## 40S ribosomal protein S8 (LOC123188990), Triticum aestivum

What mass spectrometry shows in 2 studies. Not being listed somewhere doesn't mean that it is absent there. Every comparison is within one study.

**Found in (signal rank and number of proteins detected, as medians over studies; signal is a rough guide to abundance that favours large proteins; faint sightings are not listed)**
  root — no. 1000 of 6100 (1 study)
  leaf — no. 2400 of 4100 (1 study)

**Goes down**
  drought (20% PEG-6000, 8 days) vs control, in leaves of hydroponically grown wheat seedlings (cultivar Leningradskaya 6): 1.4-fold (n=3)